## CELE_Y82E9BR.14 (Glycolipid transfer protein domain-containing protein) in Caenorhabditis elegans

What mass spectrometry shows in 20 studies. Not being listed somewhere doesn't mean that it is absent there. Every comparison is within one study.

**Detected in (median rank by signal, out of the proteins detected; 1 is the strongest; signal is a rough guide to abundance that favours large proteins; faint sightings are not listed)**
dauer larva: no. 860 of 3100 (1 study)
larva: no. 1000 of 3300 (1 study)
whole body: no. 1400 of 5100 (5 studies, 1100 to 2300)
whole organism: no. 1400 of 4100 (6 studies, 800 to 2400)
young adult: no. 1800 of 5200 (2 studies, 1700 to 1900)
whole animal: no. 1800 of 5000 (3 studies, 1500 to 3200)
adult worm: no. 1200 of 2100 (1 study)
intestine: no. 1300 of 2100 (1 study)
gonad: no. 1700 of 2500 (1 study)

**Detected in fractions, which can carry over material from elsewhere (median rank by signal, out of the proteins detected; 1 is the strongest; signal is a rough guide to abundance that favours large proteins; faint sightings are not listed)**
whole-animal lysate, insoluble fraction: no. 780 of 2700 (1 study)
whole-animal lysate, soluble fraction: no. 1100 of 4000 (1 study)

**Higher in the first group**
single whole adult Caenorhabditis elegans worms; adult day 5 vs adult day 1: 1.5x (n=11)

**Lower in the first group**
single whole adult Caenorhabditis elegans worms; adult day 10 vs adult day 5: 1.8x (n=10)
insoluble fraction of lysate from non-synchronized hsp-17 deletion Caenorhabditis elegans heated at 37 °C; added Sip1 vs no added chaperone: 1.7x (n=4)
whole adult C. elegans worms; daf-2(e1370) vs wild type, both at day 15 of adulthood: 1.8x (n=4)
whole 4-day-old adult Caenorhabditis elegans EG1285 unc-47p::GFP GABAergic reporter worms; 200 µg/mL silica nanoparticles vs water mock control: 1.6x (n=6)